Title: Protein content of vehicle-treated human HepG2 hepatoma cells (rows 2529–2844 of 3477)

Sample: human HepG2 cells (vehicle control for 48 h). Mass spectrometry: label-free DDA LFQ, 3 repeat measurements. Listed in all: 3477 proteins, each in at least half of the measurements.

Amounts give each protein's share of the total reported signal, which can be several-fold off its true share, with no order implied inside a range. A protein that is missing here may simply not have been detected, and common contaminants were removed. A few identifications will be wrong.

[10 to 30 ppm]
symbol	protein id	name
AAMP	Q13685	Angio-associated migratory cell protein
AARS2	Q5JTZ9	Alanine--tRNA ligase, mitochondrial
AATF	Q9NY61	Protein AATF
ABCC1	P33527	Multidrug resistance-associated protein 1
ABHD11	Q8NFV4	sn-1-specific diacylglycerol lipase ABHD11
ACOT8	O14734	Acyl-coenzyme A thioesterase 8
ACTR1B	P42025	Beta-centractin
ACYP1	P07311	Acylphosphatase-1
ADAM17	P78536	Disintegrin and metalloproteinase domain-containing protein 17
ADO	Q96SZ5	2-aminoethanethiol dioxygenase
ADPGK	Q9BRR6	ADP-dependent glucokinase
AFDN	P55196	Afadin
AIDA	Q96BJ3	Axin interactor, dorsalization-associated protein
ALDH6A1	Q02252	Methylmalonate-semialdehyde/malonate-semialdehyde dehydrogenase [acylating], mitochondrial
AP1B1	Q10567	AP-1 complex subunit beta-1
AP1S2	P56377	AP-1 complex subunit sigma-2
APH1A	Q96BI3	Gamma-secretase subunit APH-1A
APIP	Q96GX9	Methylthioribulose-1-phosphate dehydratase
ARHGEF12	Q9NZN5	Rho guanine nucleotide exchange factor 12
ARL2	P36404	ADP-ribosylation factor-like protein 2
ARL8B	Q9NVJ2	ADP-ribosylation factor-like protein 8B
ASF1A/ASF1B	Q9Y294	Histone chaperone ASF1A
ASL	P04424	Argininosuccinate lyase
ATE1	A0A8I5KS65	Arginyl-tRNA--protein transferase 1
ATM	Q13315	Serine-protein kinase ATM
ATP6V1D	Q9Y5K8	V-type proton ATPase subunit D
ATP9A	O75110	Probable phospholipid-transporting ATPase IIA
AUP1	Q9Y679	Lipid droplet-regulating VLDL assembly factor AUP1
AXL	P30530	Tyrosine-protein kinase receptor UFO
B3GAT3	O94766	Galactosylgalactosylxylosylprotein 3-beta-glucuronosyltransferase 3
B4E357	B4E357	Dipeptidyl peptidase 3
BAG3	O95817	BAG family molecular chaperone regulator 3
BCLAF1	Q9NYF8	Bcl-2-associated transcription factor 1
BECN1	Q14457	Beclin-1
BET1	O15155	BET1 homolog
BRD3	Q15059	Bromodomain-containing protein 3
BTAF1	O14981	TATA-binding protein-associated factor 172
CARM1	Q86X55	Histone-arginine methyltransferase CARM1
CC2D1B	Q5T0F9	Coiled-coil and C2 domain-containing protein 1B
CCDC12	Q8WUD4	Coiled-coil domain-containing protein 12
CCDC134	Q9H6E4	Coiled-coil domain-containing protein 134
CD46	P15529	Membrane cofactor protein
CDC16	Q13042	Cell division cycle protein 16 homolog
CDC23	Q9UJX2	Cell division cycle protein 23 homolog
CDC73	Q6P1J9	Parafibromin
CDIPT	O14735	CDP-diacylglycerol--inositol 3-phosphatidyltransferase
CDK6	Q00534	Cyclin-dependent kinase 6
CDKN2AIP	Q9NXV6	CDKN2A-interacting protein
CEBPZ	Q03701	CCAAT/enhancer-binding protein zeta
CENPB	P07199	Major centromere autoantigen B
CENPV	Q7Z7K6	Centromere protein V
CFDP1	Q9UEE9	Craniofacial development protein 1
CHCHD4	Q8N4Q1	Mitochondrial intermembrane space import and assembly protein 40
CHMP1B	Q7LBR1	Charged multivesicular body protein 1b
CHMP6	Q96FZ7	Charged multivesicular body protein 6
CNPY4	Q8N129	Protein canopy homolog 4
COA3	Q9Y2R0	Cytochrome c oxidase assembly factor 3 homolog, mitochondrial
COA7	Q96BR5	Cytochrome c oxidase assembly factor 7
COPS7B	Q9H9Q2	COP9 signalosome complex subunit 7b
COQ9	O75208	Ubiquinone biosynthesis protein COQ9, mitochondrial
CORO1A	P31146	Coronin-1A
COX7A2L	O14548	Cytochrome c oxidase subunit 7A2-like, mitochondrial
CPSF2	Q9P2I0	Cleavage and polyadenylation specificity factor subunit 2
CSNK1D	P48730	Casein kinase I isoform delta
CTR9	Q6PD62	RNA polymerase-associated protein CTR9 homolog
CWC15	Q9P013	Spliceosome-associated protein CWC15 homolog
CWC22	Q9HCG8	Pre-mRNA-splicing factor CWC22 homolog
CWC27	A0A8I5KW10	Peptidyl-prolyl cis-trans isomerase
DAG1	Q14118	Dystroglycan 1
DBI	P07108	Acyl-CoA-binding protein
DCAF13	Q9NV06	DDB1- and CUL4-associated factor 13
DDX19A	Q9NUU7	ATP-dependent RNA helicase DDX19A
DECR2	Q9NUI1	Peroxisomal 2,4-dienoyl-CoA reductase [(3E)-enoyl-CoA-producing]
DEK	P35659	Protein DEK
DENND10/DENND10P1	Q8TCE6	DENN domain-containing protein 10
DERA	Q9Y315	Deoxyribose-phosphate aldolase
DERL1	Q9BUN8	Derlin-1
DHFR	P00374	Dihydrofolate reductase
DLGAP4	Q9Y2H0	Disks large-associated protein 4
DNAJA3	Q53G26	DnaJ homolog subfamily A member 3, mitochondrial
DOCK1	Q14185	Dedicator of cytokinesis protein 1
DRG2	P55039	Developmentally-regulated GTP-binding protein 2
DYNLT3	P51808	Dynein light chain Tctex-type 3
EDIL3	O43854	EGF-like repeat and discoidin I-like domain-containing protein 3
EGLN1	R4SCQ0	hypoxia-inducible factor-proline dioxygenase
EIF1AD	E9PQD0	Eukaryotic translation initiation factor 1A domain containing
EIF4G3	O43432	Eukaryotic translation initiation factor 4 gamma 3
ENOPH1	Q9UHY7	Enolase-phosphatase E1
EOGT	Q5NDL2	EGF domain-specific O-linked N-acetylglucosamine transferase
EPN1	Q9Y6I3	Epsin-1
ERGIC2	Q96RQ1	Endoplasmic reticulum-Golgi intermediate compartment protein 2
ERI3	O43414	ERI1 exoribonuclease 3
EXOC1	Q9NV70	Exocyst complex component 1
EXOC2	Q96KP1	Exocyst complex component 2
EXOSC1	Q9Y3B2	Exosome complex component CSL4
F11R	Q9Y624	Junctional adhesion molecule A
FADD	Q13158	FAS-associated death domain protein
FADS1	O60427	Acyl-CoA (8-3)-desaturase
FADS2	O95864	Acyl-CoA 6-desaturase
FAHD2A/FAHD2B	Q96GK7	Oxaloacetate tautomerase FAHD2A, mitochondrial
FAS	P25445	Tumor necrosis factor receptor superfamily member 6
FDX1	P10109	Adrenodoxin, mitochondrial
FLAD1	Q8NFF5	FAD synthase
FNTA	P49354	Protein farnesyltransferase/geranylgeranyltransferase type-1 subunit alpha
FRMD8	Q9BZ67	FERM domain-containing protein 8
FTO	A0A1B0GTY1	Alpha-ketoglutarate-dependent dioxygenase FTO
GADD45GIP1	Q8TAE8	Large ribosomal subunit protein mL64
GALT	P07902	Galactose-1-phosphate uridylyltransferase
GAR1	Q9NY12	H/ACA ribonucleoprotein complex subunit 1
GCAT	O75600	2-amino-3-ketobutyrate coenzyme A ligase, mitochondrial
GGA1	Q9UJY5	ADP-ribosylation factor-binding protein GGA1
GHDC	Q8N2G8	GH3 domain-containing protein
GMDS	O60547	GDP-mannose 4,6 dehydratase
GOSR2	I3L1K7	Golgi SNAP receptor complex member 2
GTF3C4	Q9UKN8	General transcription factor 3C polypeptide 4
GTF3C5	Q9Y5Q8	General transcription factor 3C polypeptide 5
HAX1	A0A8V8TLX9	HCLS1-associated protein X-1
HELZ2	Q9BYK8	3'-5' exoribonuclease HELZ2
HEXIM1	O94992	Protein HEXIM1
HMBS	P08397	Porphobilinogen deaminase
HMG20A	Q9NP66	High mobility group protein 20A
HSP90AA4P	Q58FG1	Putative heat shock protein HSP 90-alpha A4
IDH3G	P51553	Isocitrate dehydrogenase [NAD] subunit gamma, mitochondrial
IFI35	P80217	Interferon-induced 35 kDa protein
IGSF8	Q969P0	Immunoglobulin superfamily member 8
IREB2	P48200	Iron-responsive element-binding protein 2
IRF9	A0A8V8TP30	Interferon regulatory factor 9
ISOC2	Q96AB3	Isochorismatase domain-containing protein 2
ISY1	Q9ULR0	Pre-mRNA-splicing factor ISY1 homolog
KDM1A	O60341	Lysine-specific histone demethylase 1A
KIF3B	O15066	Kinesin-like protein KIF3B
KRR1	Q13601	KRR1 small subunit processome component homolog
LARP4	Q71RC2	La-related protein 4
LCMT1	Q9UIC8	Leucine carboxyl methyltransferase 1
LGMN	Q99538	Legumain
LLGL1	Q15334	Lethal(2) giant larvae protein homolog 1
LSM2	Q9Y333	U6 snRNA-associated Sm-like protein LSm2
LSM4	Q9Y4Z0	U6 snRNA-associated Sm-like protein LSm4
MAIP1	Q8WWC4	m-AAA protease-interacting protein 1, mitochondrial
MAP2K3	P46734	Dual specificity mitogen-activated protein kinase kinase 3
MAPK14	Q16539	Mitogen-activated protein kinase 14
MAPT	A0A7I2PLE3	Microtubule-associated protein
MAX	P61244	Protein max
MCU	Q8NE86	Calcium uniporter protein, mitochondrial
MECP2	E9LUH3	Methyl-CpG-binding protein 2
MECR	Q9BV79	Enoyl-[acyl-carrier-protein] reductase, mitochondrial
MFN2	O95140	Mitofusin-2
MIA2	Q96PC5	Melanoma inhibitory activity protein 2
MMP14	P50281	Matrix metalloproteinase-14
MOB3A	Q96BX8	MOB kinase activator 3A
MOSPD2	Q8NHP6	Motile sperm domain-containing protein 2
MPC2	O95563	Mitochondrial pyruvate carrier 2
MRPL20	Q9BYC9	Large ribosomal subunit protein bL20m
MRPL21	Q7Z2W9	Large ribosomal subunit protein bL21m
MRPL23	Q16540	Large ribosomal subunit protein uL23m
MRPL4	Q9BYD3	Large ribosomal subunit protein uL4m
MRPL40	Q9NQ50	Large ribosomal subunit protein mL40
MRPL44	Q9H9J2	Large ribosomal subunit protein mL44
MRPL50	Q8N5N7	Large ribosomal subunit protein mL50
MRPL53	Q96EL3	Large ribosomal subunit protein mL53
MRPS11	P82912	Small ribosomal subunit protein uS11m
MRPS18A	Q9NVS2	Large ribosomal subunit protein mL66
MRPS33	Q9Y291	Small ribosomal subunit protein mS33
MRPS6	P82932	Small ribosomal subunit protein bS6m
MSH6	P52701	DNA mismatch repair protein Msh6
MTCH1	A0A8Q3WLQ9	Mitochondrial carrier 1
MXRA7	P84157	Matrix-remodeling-associated protein 7
NADK2	Q4G0N4	NAD kinase 2, mitochondrial
NAGA	P17050	Alpha-N-acetylgalactosaminidase
NCAPD2	Q15021	Condensin complex subunit 1
NCAPH	Q15003	Condensin complex subunit 2
NCBP2	P52298	Nuclear cap-binding protein subunit 2
NDE1	Q9NXR1	Nuclear distribution protein nudE homolog 1
NDUFAF4	Q9P032	NADH dehydrogenase [ubiquinone] 1 alpha subcomplex assembly factor 4
NECTIN2	Q92692	Nectin-2
NELFCD	Q8IXH7	Negative elongation factor C/D
NF1	P21359	Neurofibromin
NFKB2	Q00653	Nuclear factor NF-kappa-B p100 subunit
NIF3L1	Q9GZT8	NIF3-like protein 1
NIFK	Q9BYG3	MKI67 FHA domain-interacting nucleolar phosphoprotein
NMI	Q13287	N-myc-interactor
NOL10	Q9BSC4	Nucleolar protein 10
NOP14	P78316	Nucleolar protein 14
NOP9	Q86U38	Nucleolar protein 9
NRBP1	Q9UHY1	Nuclear receptor-binding protein
NRP1	O14786	Neuropilin-1
NT5C	Q8TCD5	5'(3')-deoxyribonucleotidase, cytosolic type
NT5E	P21589	5'-nucleotidase
NUBP2	Q9Y5Y2	Cytosolic Fe-S cluster assembly factor NUBP2
NUDCD3	Q8IVD9	NudC domain-containing protein 3
NUP37	Q8NFH4	Nucleoporin Nup37
NUP54	Q7Z3B4	Nucleoporin p54
OAS2	P29728	2'-5'-oligoadenylate synthase 2
OCRL	Q01968	Inositol polyphosphate 5-phosphatase OCRL
P4HA1	Q5VSQ6	Prolyl 4-hydroxylase subunit alpha-1
PAF1	Q8N7H5	RNA polymerase II-associated factor 1 homolog
PAK1	Q13153	Serine/threonine-protein kinase PAK 1
PAPSS2	O95340	Bifunctional 3'-phosphoadenosine 5'-phosphosulfate synthase 2
PARP10	Q53GL7	Protein mono-ADP-ribosyltransferase PARP10
PATL1	Q86TB9	Protein PAT1 homolog 1
PDLIM4	P50479	PDZ and LIM domain protein 4
PDXP	Q96GD0	Chronophin
PFN2	C9J0J7	Profilin
PIK3R4	Q99570	Phosphoinositide 3-kinase regulatory subunit 4
PIR	O00625	Pirin
PKN1	Q16512	Serine/threonine-protein kinase N1
PLAU	P00749	Urokinase-type plasminogen activator
PNKP	Q96T60	Bifunctional polynucleotide phosphatase/kinase
POFUT2	Q9Y2G5	GDP-fucose protein O-fucosyltransferase 2
PPA2	Q9H2U2	Inorganic pyrophosphatase 2, mitochondrial
PPHLN1	Q8NEY8	Periphilin-1
PPIL2	Q13356	RING-type E3 ubiquitin-protein ligase PPIL2
PPIL4	Q8WUA2	Peptidyl-prolyl cis-trans isomerase-like 4
PPM1A	P35813	Protein phosphatase 1A
PPP1R11	O60927	E3 ubiquitin-protein ligase PPP1R11
PPP4C	P60510	Serine/threonine-protein phosphatase 4 catalytic subunit
PPP4R1	Q8TF05	Serine/threonine-protein phosphatase 4 regulatory subunit 1
PROCR	Q9UNN8	Endothelial protein C receptor
PRXL2A	Q9BRX8	Peroxiredoxin-like 2A
PSMB10	P40306	Proteasome subunit beta type-10
PSMF1	Q92530	Proteasome inhibitor PI31 subunit
PTDSS1	P48651	Phosphatidylserine synthase 1
PTPRK	Q15262	Receptor-type tyrosine-protein phosphatase kappa
PWP2	Q15269	Periodic tryptophan protein 2 homolog
PYCARD	Q9ULZ3	Apoptosis-associated speck-like protein containing a CARD
RAB22A/RAB31	Q9UL26	Ras-related protein Rab-22A
RABEP1	Q15276	Rab GTPase-binding effector protein 1
RABGGTA	Q92696	Geranylgeranyl transferase type-2 subunit alpha
RABL6	Q3YEC7	Rab-like protein 6
RAMAC/RAMACL	Q9BTL3	RNA guanine-N7 methyltransferase activating subunit
RB1	P06400	Retinoblastoma-associated protein
RBMS2	Q15434	RNA-binding motif, single-stranded-interacting protein 2
REEP3	Q6NUK4	Receptor expression-enhancing protein 3
RFTN1	Q14699	Raftlin
RHOC	P08134	Rho-related GTP-binding protein RhoC
RIDA	P52758	2-iminobutanoate/2-iminopropanoate deaminase
RING1	Q06587	E3 ubiquitin-protein ligase RING1
RNASEH2B	A0A2R8YCP1	Ribonuclease H2 subunit B
RNF14	Q9UBS8	E3 ubiquitin-protein ligase RNF14
RNF181	Q9P0P0	E3 ubiquitin-protein ligase RNF181
RPP30	P78346	Ribonuclease P protein subunit p30
RRAS	P10301	Ras-related protein R-Ras
RRP15	Q9Y3B9	RRP15-like protein
RRP8	O43159	Ribosomal RNA-processing protein 8
RSF1	Q96T23	Remodeling and spacing factor 1
RTF2	Q9BY42	Replication termination factor 2
SEC11A	P67812	Signal peptidase complex catalytic subunit SEC11A
SETD3	Q86TU7	Actin-histidine N-methyltransferase
SGSH	P51688	N-sulphoglucosamine sulphohydrolase
SLC25A17	O43808	Peroxisomal membrane protein PMP34
SLC38A2	Q96QD8	Sodium-coupled neutral amino acid symporter 2
SLCO4A1	Q96BD0	Solute carrier organic anion transporter family member 4A1
SMYD5	Q6GMV2	Protein-lysine N-trimethyltransferase SMYD5
SNCA	P37840	Alpha-synuclein
SNX4	O95219	Sorting nexin-4
SOAT1	P35610	Sterol O-acyltransferase 1
SPAG7	O75391	Sperm-associated antigen 7
SPARC	P09486	SPARC
SPART	Q8N0X7	Spartin
SPRY4	Q9C004	Protein sprouty homolog 4
SPTLC2	O15270	Serine palmitoyltransferase 2
SRPK1	Q96SB4	SRSF protein kinase 1
STAM	Q92783	Signal transducing adapter molecule 1
STAMBP	A0A804HJ64	STAM binding protein
STAT2	A0A8V8TLJ4	Signal transducer and activator of transcription
STAU2	Q2TBD5	Double-stranded RNA-binding protein Staufen homolog 2
STING1	Q86WV6	Stimulator of interferon genes protein
STK4	Q13043	Serine/threonine-protein kinase 4
SURF1	Q15526	Surfeit locus protein 1
SYNCRIP	O60506	Heterogeneous nuclear ribonucleoprotein Q
TAB1	Q15750	TGF-beta-activated kinase 1 and MAP3K7-binding protein 1
TARS1	P26639	Threonine--tRNA ligase 1, cytoplasmic
TBC1D15	Q8TC07	TBC1 domain family member 15
TCOF1	E7ETY2	Treacle ribosome biogenesis factor 1
TFCP2	Q12800	Alpha-globin transcription factor CP2
THEM6	Q8WUY1	Protein THEM6
THOC7	Q6I9Y2	THO complex subunit 7
THUMPD3	Q9BV44	tRNA (guanine(6)-N(2))-methyltransferase THUMP3
TIGAR	Q9NQ88	Fructose-2,6-bisphosphatase TIGAR
TIMM9	Q9Y5J7	Mitochondrial import inner membrane translocase subunit Tim9
TJP2	Q9UDY2	Tight junction protein 2
TLE5	Q08117	TLE family member 5
TMEM179B	Q7Z7N9	Transmembrane protein 179B
TMEM256	Q8N2U0	Transmembrane protein 256
TMEM30A	Q9NV96	Cell cycle control protein 50A
TMEM65	Q6PI78	Transmembrane protein 65
TMEM87A	A0A994J4W5	Transmembrane protein 87A
TMX4	Q9H1E5	Thioredoxin-related transmembrane protein 4
TOM1	O60784	Target of Myb1 membrane trafficking protein
TPD52	P55327	Tumor protein D52
TRABD	Q9H4I3	TraB domain-containing protein
TRIO	O75962	Triple functional domain protein
TRMT2A	Q8IZ69	tRNA (uracil-5-)-methyltransferase homolog A
TSNAX	Q99598	Translin-associated protein X
TSR1	Q2NL82	Pre-rRNA-processing protein TSR1 homolog
TSSC4	A6NCC9	U5 small nuclear ribonucleoprotein TSSC4
TXNIP	Q9H3M7	Thioredoxin-interacting protein
UBAP2L	Q14157	Ubiquitin-associated protein 2-like
UBE2G2	P60604	Ubiquitin-conjugating enzyme E2 G2
UBE2Q1	Q7Z7E8	Ubiquitin-conjugating enzyme E2 Q1
UBE4A	Q14139	Ubiquitin conjugation factor E4 A
UTP15	Q8TED0	U3 small nucleolar RNA-associated protein 15 homolog
UTP4	Q969X6	U3 small nucleolar RNA-associated protein 4 homolog
VAMP3	Q15836	Vesicle-associated membrane protein 3
VMP1	Q96GC9	Vacuole membrane protein 1
VPS25	Q9BRG1	Vacuolar protein-sorting-associated protein 25
VRK1	A0A7P0TA65	Serine/threonine-protein kinase VRK1
WASHC3	Q9Y3C0	WASH complex subunit 3
WDR70	Q9NW82	WD repeat-containing protein 70
YAP1	P46937	Transcriptional coactivator YAP1
YME1L1	Q96TA2	ATP-dependent zinc metalloprotease YME1L1
YTHDF3	Q7Z739	YTH domain-containing family protein 3
ZC3H18	Q86VM9	Zinc finger CCCH domain-containing protein 18
ZC3H4	Q9UPT8	Zinc finger CCCH domain-containing protein 4
ZC3H7B	Q9UGR2	Zinc finger CCCH domain-containing protein 7B
ZGPAT	Q8N5A5	Zinc finger CCCH-type with G patch domain-containing protein